Title: Rattus norvegicus Rpl4, Large ribosomal subunit protein uL4

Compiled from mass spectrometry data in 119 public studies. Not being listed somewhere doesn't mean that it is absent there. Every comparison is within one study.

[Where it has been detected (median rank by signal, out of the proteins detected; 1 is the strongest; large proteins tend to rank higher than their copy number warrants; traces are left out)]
- heart primordium | #37 of 7200 (1 study)
- primitive heart tube | #58 of 7100 (1 study)
- INS-1 cells | #65 of 5000 (1 study)
- INS-1E cells | #87 of 6300 (2 studies, 78 to 96)
- RCS cells | #67 of 3400 (1 study)
- oligodendrocyte precursor cells | #68 of 3400 (1 study)
- R28 cells | #82 of 4200 (1 study)
- thymus | #80 of 3800 (1 study)
- cultured neuronal cells | #120 of 6300 (1 study)
- cardiac fibroblasts | #88 of 2800 (1 study)
- Sertoli cells | #110 of 4400 (1 study)
- NR8383 cells | #110 of 3700 (2 studies, 88 to 130)
- INS-1 832/13 cells | #110 of 3200 (1 study)
- submandibular gland | #140 of 4700 (1 study)
- astrocytes | #96 of 2200 (2 studies, 71 to 120)
- spermatids | #150 of 4200 (1 study)
- spermatocytes | #160 of 4300 (1 study)
- ovary | #120 of 2400 (1 study)
- PC12 cells | #160 of 3600 (3 studies, 95 to 360)
- biotube graft | #110 of 1600 (1 study)
- testis | #150 of 3000 (4 studies, 120 to 240)
- spleen | #150 of 2600 (1 study)
- cardiomyocytes | #170 of 3500 (4 studies, 69 to 550)
- neurointermediate lobe of pituitary | #260 of 7400 (2 studies, 190 to 320)
- bone marrow mesenchymal stromal cells | #260 of 7300 (1 study)
- lung | #240 of 5100 (3 studies, 210 to 380)
- atrial cardiomyocytes | #230 of 4400 (1 study)
- NR8383 macrophages | #130 of 1300 (1 study)
- cardiomyocyte-neuron co-culture | #180 of 2500 (1 study)
- C6 cells | #130 of 1100 (2 studies, 97 to 150)
- lateral septum | #250 of 3800 (1 study)
- liver microtissues | #120 of 880 (1 study)
- liver | #260 of 3300 (12 studies, middle half 200 to 310)
- skeletal muscle | #230 of 2600 (2 studies, 220 to 240)
- prostate | #290 of 3900 (1 study)
- left ventricle | #340 of 5400 (1 study)
- right atrium | #360 of 5700 (1 study)
- ependymal cells | #170 of 1100 (1 study)
- left atrium | #400 of 5600 (1 study)
- kidney | #350 of 4000 (6 studies, 220 to 830)
- right ventricle | #360 of 3200 (2 studies, 320 to 390)
- primary hepatocytes | #300 of 2200 (1 study)
- heart ventricle | #310 of 2100 (1 study)
- medial amygdala | #460 of 4500 (1 study)
- periodontal ligament | #170 of 600 (1 study)
- medial prefrontal cortex | #510 of 4500 (1 study)
- brain | #430 of 3000 (8 studies, middle half 390 to 660)
- heart left ventricle | #460 of 3300 (4 studies, 310 to 1000)
- cortical neurons | #470 of 3300 (2 studies, 150 to 790)
- trigeminal ganglion | #580 of 4800 (1 study)
- blood | #330 of 1400 (1 study)
- frontal cortex | #740 of 5800 (2 studies, 280 to 1200)
- glomerulus | #770 of 6200 (1 study)
- neocortex | #560 of 3300 (1 study)
- muscle | #380 of 1400 (1 study)
- nucleus accumbens | #790 of 5900 (2 studies, 780 to 790)
- heart | #480 of 2100 (14 studies, middle half 380 to 760)
- kidney tubules | #850 of 5900 (1 study)
- hippocampus | #720 of 4200 (10 studies, middle half 480 to 790)
- colon | #520 of 1800 (1 study)
- cochlea | #580 of 2000 (1 study)
- plantaris muscle | #470 of 1100 (1 study)
- skin | #530 of 780 (1 study)
- visual cortex | #870 of 1900 (1 study)
- spinal cord | #1700 of 5500 (4 studies, 580 to 2000)
- cerebellar white matter | #1600 of 4900 (1 study)
- cerebral cortex | #1500 of 3900 (1 study)
- spinal dorsal horn | #1000 of 1700 (1 study)
- cerebellum molecular layer | #2200 of 5100 (1 study)

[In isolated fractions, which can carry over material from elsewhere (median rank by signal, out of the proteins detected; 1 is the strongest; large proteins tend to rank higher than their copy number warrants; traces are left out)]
- liver, microsomes | #4 of 5400 (1 study)
- L6 myoblasts, membranes | #32 of 6200 (1 study)
- INS-1E cells, nucleus | #44 of 9300 (1 study)
- INS-1E cells, membranes | #64 of 9300 (1 study)
- INS-1E cells, cytoplasm | #250 of 6800 (1 study)
- PC12 cells, culture medium | #190 of 1900 (1 study)
- right ventricle, mitochondria | #220 of 2500 (1 study)
- cardiomyocytes, membranes and myofilaments | #190 of 1500 (1 study)
- spermatids, manchette | #210 of 1700 (1 study)
- brain, synaptic vesicles | #280 of 3200 (1 study)
- frontal cortex, synaptosomes | #430 of 6700 (1 study)
- cultured neuronal cells, culture medium | #330 of 2900 (1 study)
- NR8383 cells, culture medium | #180 of 780 (1 study)
- hippocampus, synaptosomes | #310 of 2100 (1 study)
- cultured neurons, membranes | #440 of 2300 (1 study)
- prefrontal cortex, synaptosomes | #400 of 1800 (1 study)
- striatum, membranes | #580 of 2400 (1 study)
- hippocampus, synaptoneurosomes | #760 of 3800 (1 study)

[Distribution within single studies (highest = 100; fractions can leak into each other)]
- liver 100, spleen 57, skeletal muscle 55, kidney 52, down to brain 32
- liver 100, testis 71, kidney 59, brain 41
- fractions of INS-1E cells: nucleus 100, membranes 40, whole 29, cytoplasm 19

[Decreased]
- 3 days of differentiation vs undifferentiated myoblasts — membrane-enriched fraction of rat L6 myoblast cell line differentiated into myotubes — 1.5-fold (n=3)
- 7-day myotubes vs undifferentiated myoblasts — membrane-enriched fraction of rat L6 myoblast cell line differentiated into myotubes — 1.5-fold (n=3)

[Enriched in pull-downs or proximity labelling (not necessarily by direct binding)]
- PDE3A1-mCherry pull-down vs mCherry alone — RFP-Trap pull-downs from neonatal rat ventricular myocytes — 4.3-fold (n=3)
- PDE3A2-mCherry pull-down vs mCherry alone — RFP-Trap pull-downs from neonatal rat ventricular myocytes — 2.2-fold (n=3)

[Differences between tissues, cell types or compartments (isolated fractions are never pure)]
- synaptic vesicle fraction vs synaptosome fraction — Rattus norvegicus brain — 1.5-fold higher (n=3)
- brain vs liver — Rattus norvegicus — 2.5-fold lower (n=3)
- defect callus with scaffold vs contralateral bone, diabetic rats, 21 days — femoral bone tissue of rats — 1.4-fold higher (n=4)
- cytoplasm vs total lysate — Rattus norvegicus INS-1E cells — 2-fold lower (n=3)
- nucleus vs total lysate — Rattus norvegicus INS-1E cells — 3.3-fold higher (n=3)
- kidney vs liver — Rattus norvegicus — 1.8-fold lower (n=3)
- left atrium vs left ventricle — heart tissue of rats — 1.6-fold lower (n=3)
- liver vs brain — Rattus norvegicus — 3-fold higher (n=8, technical repeats)
- lung vs kidney — Rattus norvegicus — 1.5-fold lower (n=4)
- skeletal muscle vs liver, both fresh frozen — Rattus norvegicus — 2.9-fold lower (n=4)
- testis vs liver, both fresh frozen — Rattus norvegicus — 1.8-fold lower (n=4)